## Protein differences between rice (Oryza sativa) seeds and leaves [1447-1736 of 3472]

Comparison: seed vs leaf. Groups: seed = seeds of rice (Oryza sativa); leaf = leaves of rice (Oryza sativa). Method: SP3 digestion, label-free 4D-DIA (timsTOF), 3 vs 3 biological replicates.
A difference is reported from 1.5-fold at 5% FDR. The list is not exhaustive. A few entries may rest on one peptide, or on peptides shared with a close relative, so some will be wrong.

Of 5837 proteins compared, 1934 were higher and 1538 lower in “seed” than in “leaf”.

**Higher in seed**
symbol	description	fold_change	replicates_agreeing	q
Os09g0438700	Chaperonin 21	3.6-fold	3/3	2e-07
Os05g0460000	Hsp70	3.6-fold	3/3	9e-08
Os02g0810400	non-specific serine/threonine protein kinase	3.6-fold	3/3	2e-06
Os06g0175900	Os06g0175900 protein	3.6-fold	3/3	0.001
Os02g0180200	Os02g0180200 protein	3.6-fold	3/3	0.0001
ADK-B	Adenylate kinase 4	3.6-fold	3/3	2e-07
Os04g0683800	OSJNBa0088H09.3 protein	3.6-fold	3/3	7e-07
ALS1	Acetolactate synthase 1, chloroplastic	3.6-fold	3/3	2e-07
Os11g0642800	Glutathione synthetase	3.6-fold	3/3	8e-06
BIP131	Proton pump-interactor BIP131	3.6-fold	3/3	2e-07
Os05g0555800	Os05g0555800 protein	3.5-fold	3/3	8e-06
OsJ_00688	Fe2OG dioxygenase domain-containing protein	3.5-fold	3/3	5e-06
OsJ_35199	R3H-associated N-terminal domain-containing protein	3.5-fold	3/3	0.0001
Os02g0300700	Eukaryotic translation initiation factor 4C	3.5-fold	3/3	5e-05
Os03g0713600	Os03g0713600 protein	3.5-fold	2/2	2e-05
Os06g0342200	Eukaryotic translation initiation factor 4C	3.5-fold	3/3	2e-07
Os01g0764400	Chorismate mutase	3.5-fold	3/3	3e-06
Os01g0915800	peptidylprolyl isomerase	3.5-fold	3/3	2e-06
MS	Malate synthase	3.5-fold	3/3	8e-08
BGLU24	Beta-glucosidase 24	3.5-fold	2/2	0.001
Os04g0458300	Aldose 1-epimerase	3.5-fold	3/3	4e-07
RPS16A	Small ribosomal subunit protein uS9	3.5-fold	3/3	5e-08
OsJ_16146	Uncharacterized protein	3.5-fold	3/3	4e-08
Os11g0103900	Os11g0103900 protein	3.5-fold	3/3	2e-05
ARG1	Arginase 1, mitochondrial	3.5-fold	3/3	1e-07
DMAS1	Deoxymugineic acid synthase 1	3.5-fold	3/3	7e-05
OSJNBb0093E13.3	Cell differentiation protein	3.5-fold	3/3	0.0001
OSJNBa0040D23.4	Transmembrane protein	3.4-fold	3/3	4e-05
P0692C11.36-1	Os01g0707300 protein	3.4-fold	3/3	4e-05
P0622F03.43-1	Xyloglucan endotransglucosylase/hydrolase	3.4-fold	3/3	0.0002
Os12g0607000	Os12g0607000 protein	3.4-fold	3/3	1e-05
Os02g0138000	Os02g0138000 protein	3.4-fold	3/3	7e-06
RPL5A	Large ribosomal subunit protein uL18z	3.4-fold	3/3	4e-08
Os03g0333300	Os03g0333300 protein	3.4-fold	3/3	9e-08
Os08g0109900	Survival of motor neuron-related-splicing factor 30	3.4-fold	2/2	0.0004
OJ1226_A12.17	ATP synthase delta chain	3.4-fold	3/3	8e-08
Os01g0143800	Os01g0143800 protein	3.4-fold	3/3	0.0001
OsJ_36674	Nucleobase-ascorbate transporter 3	3.4-fold	3/3	1e-05
Os04g0619500	OSJNBa0058K23.12 protein	3.4-fold	3/3	5e-06
Os04g0661300	OSJNBa0015K02.19 protein	3.4-fold	3/3	2e-07
P0488D02.22-1	Fiber annexin	3.4-fold	3/3	0.04
Os03g0154700	30S ribosomal protein S4, chloroplastic	3.4-fold	3/3	2e-07
Os01g0889000	Signal recognition particle subunit SRP72	3.4-fold	3/3	2e-07
Os02g0717800	Os02g0717800 protein	3.4-fold	3/3	7e-06
Os03g0338000	Os03g0338000 protein	3.4-fold	3/3	3e-07
Os01g0767100	Os01g0767100 protein	3.4-fold	3/3	2e-06
Os03g0295500	Os03g0295500 protein	3.4-fold	3/3	0.01
OsJ_16398	OSJNBa0070O11.2 protein	3.4-fold	3/3	1e-05
BGLU18	Beta-glucosidase 18	3.4-fold	3/3	2e-05
Os09g0553200	UTP--glucose-1-phosphate uridylyltransferase	3.4-fold	3/3	5e-08
Os05g0498400	Os05g0498400 protein	3.4-fold	3/3	0.0003
Os02g0831300	Os02g0831300 protein	3.3-fold	3/3	0.003
OsJ_31918	Uncharacterized protein	3.3-fold	3/3	0.0001
OsJ_20460	25.3 kDa vesicle transport protein	3.3-fold	3/3	2e-06
GF14C	14-3-3-like protein GF14-C	3.3-fold	3/3	2e-06
Os05g0373700	Nascent polypeptide associated complex alpha chain	3.3-fold	3/3	3e-07
Os07g0573100	Adenylyl-sulfate kinase	3.3-fold	3/3	7e-06
Os01g0683600	Os01g0683600 protein	3.3-fold	3/3	3e-05
Os01g0876400	Os01g0876400 protein	3.3-fold	3/3	8e-05
OSJNBb0060J21.31	Vesicle trafficking protein	3.3-fold	3/3	1e-06
RPL18A	Large ribosomal subunit protein eL20	3.3-fold	3/3	7e-07
P0410E01.39-1	Os01g0614700 protein	3.3-fold	3/3	1e-06
Os03g0255200	Os03g0255200 protein	3.3-fold	3/3	4e-06
FACE1	CAAX prenyl protease 1 homolog	3.3-fold	3/3	3e-07
Os12g0406200	Small ribosomal subunit protein eS1	3.3-fold	3/3	3e-07
Os07g0557700	Os07g0557700 protein	3.3-fold	3/3	7e-06
Os03g0343500	Large ribosomal subunit protein eL22	3.3-fold	3/3	1e-07
Os06g0609600	Calcium-binding EF hand-like protein	3.3-fold	3/3	0.002
SSG4	Protein SUBSTANDARD STARCH GRAIN 4, chloroplastic	3.3-fold	3/3	0.0001
Os01g0560200	Os01g0560200 protein	3.3-fold	3/3	0.0009
P0686E09.12	Tetratricopeptide repeat protein 2-like	3.3-fold	3/3	0.0002
OsJ_08480	4-hydroxy-4-methyl-2-oxoglutarate aldolase	3.3-fold	3/3	3e-07
OsJ_02689	TGB12K interacting protein 3	3.3-fold	3/3	3e-06
Os05g0377000	Acyl carrier protein	3.3-fold	2/2	0.008
Os04g0609600	Probable protein phosphatase 2C 44	3.2-fold	3/3	2e-05
CESA9	Cellulose synthase A catalytic subunit 9 [UDP-forming]	3.2-fold	2/2	0.008
OsJ_32493	PH domain-containing protein	3.2-fold	3/3	2e-07
SODA	Superoxide dismutase [Mn], mitochondrial	3.2-fold	3/3	3e-07
Os04g0465600	OSJNBb0048E02.12 protein	3.2-fold	3/3	4e-05
OsJ_30293	Signal peptidase complex subunit 3	3.2-fold	3/3	6e-08
Os04g0398600	Probable glucuronosyltransferase Os04g0398600	3.2-fold	3/3	6e-05
TRX-X	Thioredoxin X, chloroplastic	3.2-fold	3/3	3e-05
MTR1	arogenate dehydratase	3.2-fold	3/3	0.009
OsJ_23584	TRASH domain-containing protein	3.2-fold	3/3	9e-07
Os01g0765400	Serpin-Z1	3.2-fold	3/3	4e-06
MSBP1	Membrane steroid-binding protein 1	3.2-fold	3/3	1e-07
OsJ_08514	YbaK/aminoacyl-tRNA synthetase-associated domain-containing protein	3.2-fold	3/3	3e-06
Os10g0397200	Os10g0397200 protein	3.2-fold	3/3	0.0004
Os06g0573600	Beta-galactosidase 9	3.2-fold	3/3	2e-05
OsJ_15179	Amine oxidase	3.2-fold	3/3	8e-07
CSLF6	Probable mixed-linked glucan synthase 6	3.2-fold	3/3	5e-07
Os02g0534800	30S ribosomal protein S11, chloroplastic	3.2-fold	3/3	6e-08
Os10g0467600	Eukaryotic translation initiation factor isoform 4E-2	3.2-fold	3/3	8e-07
Os12g0127200	Os12g0127200 protein	3.2-fold	3/3	0.0002
Os12g0538900	Os12g0538900 protein	3.2-fold	3/3	1e-07
B7SDF0	Glycin-rich RNA binding protein	3.2-fold	3/3	5e-07
Os06g0204400	Os06g0204400 protein	3.2-fold	3/3	3e-05
OsJ_19328	Starch synthase, chloroplastic/amyloplastic	3.2-fold	3/3	5e-07
Os10g0528400	glutathione transferase	3.2-fold	3/3	3e-07
RPL5B	Large ribosomal subunit protein uL18y	3.2-fold	3/3	2e-06
P0690B02.26-1	Os01g0721900 protein	3.2-fold	3/3	7e-06
Os11g0528500	Os11g0528500 protein	3.2-fold	2/2	0.007
OsJ_18611	Hexosyltransferase	3.1-fold	3/3	0.0003
Os01g0254000	Os01g0254000 protein	3.1-fold	3/3	4e-06
Os10g0498500	Os10g0498500 protein	3.1-fold	3/3	6e-06
Os02g0664000	Glutathione peroxidase	3.1-fold	3/3	2e-06
Os12g0569300	Os12g0569300 protein	3.1-fold	3/3	0.0006
EXPA5	Expansin-A5	3.1-fold	3/3	8e-05
OsJ_16811	Uncharacterized protein	3.1-fold	3/3	2e-06
Os01g0667600	GTP-binding protein Rab11b	3.1-fold	3/3	6e-07
Os05g0100800	Os05g0100800 protein	3.1-fold	3/3	1e-06
LOC_Os11g14950	Acetolactate synthase, small subunit, putative	3.1-fold	3/3	3e-07
ITPK6	Inositol-tetrakisphosphate 1-kinase 6	3.1-fold	3/3	5e-07
OsJ_26713	t-SNARE coiled-coil homology domain-containing protein	3.1-fold	3/3	3e-06
OsJ_31668	HMA domain-containing protein	3.1-fold	2/2	0.006
SPPL2	Signal peptide peptidase-like 2	3.1-fold	3/3	0.0003
Os01g0805400	Glycosyltransferase	3.1-fold	3/3	0.02
Os04g0470200	Small nuclear ribonucleoprotein Sm D1	3.1-fold	3/3	8e-05
Os01g0926400	Probable glucuronosyltransferase Os01g0926400	3.1-fold	3/3	3e-05
PDC2	Pyruvate decarboxylase 2	3.1-fold	3/3	6e-08
Os02g0520750	Probable glucuronosyltransferase Os02g0520750	3.1-fold	3/3	2e-05
Os03g0151900	Os03g0151900 protein	3.1-fold	3/3	2e-07
Os03g0332900	Os03g0332900 protein	3.1-fold	3/3	0.0002
ERDJ3B	DnaJ protein ERDJ3B	3.1-fold	3/3	2e-07
EX2	Protein EXECUTER 2, chloroplastic	3.1-fold	3/3	2e-05
Os06g0602600	Os06g0602600 protein	3.1-fold	3/3	8e-06
P0701E03.3-1	Os06g0211300 protein	3.1-fold	3/3	2e-06
Os09g0402100	DNA binding protein PF1	3.1-fold	3/3	5e-05
Os01g0574800	Os01g0574800 protein	3-fold	3/3	0.002
OsJ_14706	1,4-alpha-glucan branching enzyme	3-fold	3/3	4e-07
DJA7A/DJA7B/DJA8	Chaperone protein dnaJ A7A, chloroplastic	3-fold	3/3	3e-07
OsJ_10224	Late embryogenesis abundant protein LEA-2 subgroup domain-containing protein	3-fold	3/3	7e-05
SCAMP3	Secretory carrier-associated membrane protein 3	3-fold	3/3	0.0003
Os10g0411700	Os10g0411700 protein	3-fold	3/3	7e-08
Os05g0302600	Os05g0302600 protein	3-fold	3/3	0.0002
P0544B02.28	Integrase-type domain-containing protein	3-fold	3/3	2e-05
RPS19A	Small ribosomal subunit protein eS19	3-fold	3/3	8e-07
Os02g0555000	GPN-loop GTPase 2	3-fold	3/3	9e-05
Os07g0557500	Os07g0557500 protein	3-fold	3/3	6e-05
OJ1119_B04.29	40S ribosomal protein S2	3-fold	3/3	3e-07
OsJ_02582	Uncharacterized protein	3-fold	3/3	9e-05
Os03g0858100	Chromosome region maintenance protein	3-fold	3/3	3e-07
Os11g0441500	Glycosyltransferase	3-fold	3/3	9e-06
Os04g0618500	Gamma-soluble NSF attachment protein	3-fold	3/3	1e-06
ASB1	Anthranilate synthase beta subunit 1, chloroplastic	3-fold	3/3	0.0001

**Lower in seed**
gene	protein	fold_change	replicates_agreeing	q
Os10g0403700	Os10g0403700 protein	2.9-fold	3/3	4e-06
Os07g0158300	Os07g0158300 protein	2.9-fold	3/3	0.0001
Os12g0623900	5-methyltetrahydropteroyltriglutamate--homocysteine methyltransferase 1	2.8-fold	3/3	9e-08
Os12g0163500	Os12g0163500 protein	2.8-fold	2/2	0.0003
Os04g0340300	Os04g0340300 protein	2.8-fold	2/2	0.02
Os06g0634300	Os06g0634300 protein	2.8-fold	3/3	0.0004
P0585H11.115	alanine transaminase	2.8-fold	3/3	9e-06
CLP	Chitinase CLP	2.8-fold	3/3	8e-05
P0519E12.113	29 kDa ribonucleoprotein A, chloroplast	2.8-fold	3/3	2e-05
Os04g0338000	Probable aldo-keto reductase 2	2.8-fold	3/3	3e-07
Os01g0881500	Chitin-inducible gibberellin-responsive protein	2.8-fold	3/3	7e-05
Os08g0439100	Os08g0439100 protein	2.8-fold	3/3	0.002
Os06g0195600	Os06g0195600 protein	2.8-fold	2/2	0.001
OsJ_23693	Polygalacturonase	2.8-fold	2/2	2e-05
OsJ_23527	BZIP domain-containing protein	2.8-fold	3/3	0.002
OsJ_01512	ABC1 atypical kinase-like domain-containing protein	2.8-fold	3/3	0.002
OsJ_17636	Glutathione synthetase	2.8-fold	2/2	6e-05
OsJ_19406	Polygalacturonase	2.8-fold	3/3	7e-05
OsJ_24771	Serine aminopeptidase S33 domain-containing protein	2.8-fold	3/3	0.0005
Os07g0607800	Acidic leucine-rich nuclear phosphoprotein 32-related protein 1	2.8-fold	3/3	0.0003
OsJ_14292	tRNA (adenine(58)-N(1))-methyltransferase	2.8-fold	3/3	0.0004
Os08g0390200	Os08g0390200 protein	2.8-fold	2/2	0.0001
Os02g0820400	Os02g0820400 protein	2.8-fold	3/3	2e-06
P0446G04.43-2	SelT-like protein	2.8-fold	3/3	2e-06
Os05g0472200	Methyltransferase	2.8-fold	2/2	0.02
Os03g0390700	Os03g0390700 protein	2.7-fold	3/3	0.002
Os03g0276500	Os03g0276500 protein	2.7-fold	3/3	2e-07
RPS15	Small ribosomal subunit protein uS19	2.7-fold	3/3	0.0003
Os02g0768600	inorganic diphosphatase	2.7-fold	3/3	1e-06
OJ1111_B11.20	Protein kinase domain-containing protein	2.7-fold	3/3	0.002
Os02g0610400	Os02g0610400 protein	2.7-fold	3/3	0.0004
Os08g0470200	Os08g0470200 protein	2.7-fold	3/3	0.0006
Os01g0505400	2-hydroxyacyl-CoA lyase	2.7-fold	3/3	5e-07
LOC_Os03g23909	Os03g0355200 protein	2.7-fold	3/3	9e-05
OsJ_07640	CN hydrolase domain-containing protein	2.7-fold	3/3	0.006
VLN2	Villin-2	2.7-fold	3/3	1e-06
LOC_Os11g06390	Actin	2.7-fold	3/3	1e-05
Os06g0289900	Glycosyltransferase	2.7-fold	3/3	5e-05
OsJ_07384	Uncharacterized protein	2.7-fold	3/3	1e-05
CML27	Probable calcium-binding protein CML27	2.7-fold	3/3	6e-05
Os03g0370400	Os03g0370400 protein	2.7-fold	3/3	2e-05
CPK13	Calcium-dependent protein kinase 13	2.7-fold	3/3	6e-06
OsJ_01113	5'-nucleotidase domain-containing protein 4	2.7-fold	3/3	0.0002
Os09g0442300	Oryzain gamma chain	2.7-fold	3/3	0.0002
Os12g0502400	O-phosphoserine phosphohydrolase	2.7-fold	3/3	0.0002
OsJ_15196	Isopropylmalate dehydrogenase-like domain-containing protein	2.7-fold	3/3	0.0004
Os11g0147800	Os11g0147800 protein	2.7-fold	3/3	0.0007
VDAC6	Mitochondrial outer membrane protein porin 6	2.7-fold	3/3	0.0001
Os08g0109200	Os08g0109200 protein	2.7-fold	3/3	5e-07
OsJ_27326	Fe2OG dioxygenase domain-containing protein	2.7-fold	3/3	3e-06
Os08g0310100	Os08g0310100 protein	2.7-fold	3/3	0.001
Os03g0251500	V-type proton ATPase subunit a	2.7-fold	3/3	0.002
Os01g0238500	aminodeoxychorismate lyase	2.7-fold	3/3	0.0002
MTK2	Methylthioribose kinase 2	2.7-fold	3/3	0.0002
Os08g0110000	Os08g0110000 protein	2.7-fold	2/2	0.005
OsJ_10898	Alpha-N-acetylglucosaminidase	2.7-fold	3/3	0.0005
Os04g0179200	Momilactone A synthase	2.6-fold	3/3	0.0002
Os09g0494300	Os09g0494300 protein	2.6-fold	3/3	0.0007
Os07g0500300	Chitinase III-like protein	2.6-fold	3/3	3e-06
Os05g0156700	Os05g0156700 protein	2.6-fold	3/3	9e-06
NTRB	Thioredoxin reductase NTRB	2.6-fold	3/3	4e-07
FAAH	Fatty acid amide hydrolase	2.6-fold	3/3	0.0002
P0585H11.104	Dirigent protein	2.6-fold	3/3	3e-06
OSJNBa0006L06.28	Os10g0466200 protein	2.6-fold	3/3	6e-05
OsJ_26936	RNA helicase	2.6-fold	3/3	0.0001
Os01g0574600	Os01g0574600 protein	2.6-fold	3/3	5e-06
Os04g0624600	starch synthase	2.6-fold	3/3	0.004
Os05g0150300	ATPase	2.6-fold	3/3	0.001
Os08g0482700	Blue copper protein	2.6-fold	3/3	0.03
Os01g0607400	LEUNIG	2.6-fold	2/2	0.0007
Os04g0165700	Cysteine synthase	2.6-fold	2/2	7e-06
Os02g0174200	Os02g0174200 protein	2.6-fold	3/3	0.0004
OsJ_24387	RNA helicase	2.6-fold	2/2	0.006
OsJ_36644	Heparanase-like protein 1	2.6-fold	3/3	2e-05
Os01g0843300	Mitochondrial Rho GTPase	2.6-fold	2/2	0.002
OJ1124_G07.11	Sucrase-like protein	2.6-fold	3/3	8e-07
OsJ_25852	Succinate dehydrogenase [ubiquinone] iron-sulfur subunit, mitochondrial	2.6-fold	3/3	5e-06
GRC2	Glutathione reductase, cytosolic	2.6-fold	3/3	2e-07
OJ1007_D04.17	Anthranilate phosphoribosyltransferase	2.6-fold	3/3	6e-05
Os10g0442400	Glycosyltransferase	2.6-fold	3/3	1e-05
Os06g0255100	2-oxoglutarate-dependent oxygenase	2.6-fold	3/3	2e-05
Os01g0959000	Os01g0959000 protein	2.6-fold	3/3	0.0009
SIZ1	E3 SUMO-protein ligase SIZ1	2.6-fold	3/3	0.002
Os04g0602500	Pectin acetylesterase	2.6-fold	3/3	0.0005
GLO5	Glycolate oxidase 5	2.6-fold	3/3	1e-07
OsJ_00365	Uncharacterized protein	2.6-fold	3/3	0.0002
Os09g0565200	Nucleic acid-binding protein	2.6-fold	3/3	3e-06
Os02g0245000	Os02g0245000 protein	2.6-fold	3/3	4e-05
P0582D05.131	Non-phototropic hypocotyl 3 (NPH3)/phototropic response protein	2.6-fold	2/2	0.0005
Os03g0300300	Os03g0300300 protein	2.6-fold	2/2	0.0008
OsJ_34518	phosphoserine phosphatase	2.5-fold	3/3	4e-06
P0575F10.3	Uncharacterized protein	2.5-fold	2/2	0.0002
Os03g0836400	Harpin inducing protein	2.5-fold	2/2	0.006
RPA1A	Replication protein A 70 kDa DNA-binding subunit A	2.5-fold	3/3	0.0002
Os09g0461800	Os09g0461800 protein	2.5-fold	3/3	4e-05
TRS120	Trafficking protein particle complex II-specific subunit 120 homolog	2.5-fold	3/3	2e-06
Os04g0410600	Purple acid phosphatase	2.5-fold	2/2	0.0002
Os02g0554300	Os02g0554300 protein	2.5-fold	3/3	6e-06
OsJ_12391	SWI/SNF complex subunit SWI3D	2.5-fold	3/3	0.0001
Os06g0354500	Acyl-coenzyme A oxidase	2.5-fold	3/3	2e-06
Os08g0529100	Proteasome subunit beta	2.5-fold	2/2	0.001
OJ1607A12.5	Glutathione reductase	2.5-fold	3/3	6e-07
HIR1	Hypersensitive-induced response protein 1	2.5-fold	3/3	3e-07
Os07g0438500	Os07g0438500 protein	2.5-fold	3/3	0.0005
BSK1-2	Serine/threonine-protein kinase BSK1-2	2.5-fold	3/3	0.0002
RGB1	Guanine nucleotide-binding protein subunit beta	2.5-fold	3/3	3e-05
Os06g0728600	Calcium-binding EF hand protein-like	2.5-fold	3/3	8e-05
OsJ_01847	Plant heme peroxidase family profile domain-containing protein	2.5-fold	3/3	9e-05
Os10g0533900	Os10g0533900 protein	2.5-fold	3/3	1e-05
Os09g0487600	Os09g0487600 protein	2.5-fold	3/3	1e-05
Os06g0133900	3-phosphoshikimate 1-carboxyvinyltransferase	2.5-fold	3/3	5e-07
Os01g0837300	UDP-glucuronate decarboxylase	2.5-fold	3/3	0.003
OsJ_06104	RRM domain-containing protein	2.5-fold	3/3	0.0007
LOC_Os03g12810	Maf family protein, putative, expressed	2.5-fold	3/3	3e-06
OJ1163_C07.29	Storekeeper protein	2.5-fold	3/3	0.001
Os11g0702100	Chitinase III C10701-rice	2.5-fold	3/3	0.0009
Os01g0265100	ADP-ribosylation factor	2.5-fold	3/3	2e-05
Os07g0507000	Probable protein phosphatase 2C 62	2.5-fold	3/3	1e-06
OJ1484_G09.129-1	phosphoenolpyruvate carboxylase	2.5-fold	3/3	2e-07
Os08g0554400	Os08g0554400 protein	2.5-fold	2/2	0.006
Os05g0373300	Os05g0373300 protein	2.5-fold	3/3	0.008
Os06g0634600	Os06g0634600 protein	2.5-fold	3/3	0.002
LTPL1	Non-specific lipid transfer protein-like 1	2.5-fold	3/3	0.0006
Os08g0110800	Os08g0110800 protein	2.5-fold	3/3	6e-05
GLB	Nitrogen regulatory protein P-II homolog	2.5-fold	3/3	1e-06
Os11g0455800	Serine hydroxymethyltransferase	2.5-fold	3/3	8e-07
OsJ_26086	DNA-directed RNA polymerase subunit	2.5-fold	3/3	0.005
Os01g0315800	UDP-glucuronate decarboxylase	2.5-fold	3/3	5e-07
Os08g0139100	DAG protein	2.5-fold	3/3	0.0002
LOC_Os03g53590	Expressed protein	2.5-fold	2/2	0.001
OSJNBa0032G11.15	Exoribonuclease	2.5-fold	3/3	0.0001
Os02g0637000	Putative ripening-related protein 2	2.5-fold	2/2	0.04
GSTU1	Probable glutathione S-transferase GSTU1	2.5-fold	3/3	0.0008
OsJ_37027	carotenoid 9,10-dioxygenase	2.5-fold	3/3	8e-06
PP2C13	Probable protein phosphatase 2C member 13, mitochondrial	2.5-fold	3/3	0.004
ARP4	Actin-related protein 4	2.5-fold	3/3	4e-07
GLO3	Glycolate oxidase 3	2.5-fold	3/3	1e-06
Os01g0176200	Glycosyltransferase	2.4-fold	2/2	0.004
OsJ_29161	Trehalose 6-phosphate phosphatase	2.4-fold	3/3	0.0004
Os01g0214600	Esterase	2.4-fold	3/3	2e-05
OsNPP2	Purple acid phosphatase	2.4-fold	3/3	1e-05
OsJ_30101	Zinc finger CCCH domain-containing protein 19	2.4-fold	3/3	0.0003
Os01g0874900	glycine hydroxymethyltransferase	2.4-fold	3/3	0.008
OSJNBb0021O11.27	Uncharacterized protein	2.4-fold	3/3	0.02
Os01g0191500	Mitochondrial processing peptidase	2.4-fold	3/3	6e-07